U3 small nucleolar RNA-associated protein 11 (UTP11), Sus scrofa

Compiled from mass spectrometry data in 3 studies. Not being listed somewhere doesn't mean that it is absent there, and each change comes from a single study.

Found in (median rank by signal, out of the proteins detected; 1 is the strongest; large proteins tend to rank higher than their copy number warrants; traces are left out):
granulosa cells | no. 1800 of 3100 (1 study)
anterior pituitary cells | no. 3800 of 6400 (1 study)
pancreatic ductal organoids | no. 4700 of 8300 (1 study)